## DNA-directed RNA polymerases I, II, and III subunit RPABC3 (Polr2H), Drosophila melanogaster

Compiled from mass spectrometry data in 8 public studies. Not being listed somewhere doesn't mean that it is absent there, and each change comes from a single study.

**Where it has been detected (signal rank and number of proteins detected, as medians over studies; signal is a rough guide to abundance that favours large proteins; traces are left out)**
- S2 cells  rank 910 of 1400 (1 study)
- S2 cells (Drosophila melanogaster with Cricket paralysis virus)  rank 940 of 1400 (1 study)
- S2R+ cells  rank 2300 of 4200 (1 study)
- larva  rank 3200 of 5100 (2 studies, 2800 to 3500)
- prepupa  rank 4200 of 6900 (1 study)

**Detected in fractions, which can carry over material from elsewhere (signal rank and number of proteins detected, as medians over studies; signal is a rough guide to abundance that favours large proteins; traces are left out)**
- embryo, nucleus  rank 250 of 3600 (1 study)
- embryo, nuclear matrix  rank 320 of 1300 (1 study)

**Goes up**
- P. entomophila infection (16 h) vs uninfected, in dissected guts of adult female Drosophila melanogaster: 2.3x (n=5)
- 0 h RPF vs -4 h RPF, in midguts of w1118 Drosophila melanogaster animals: 1.6x (n=4)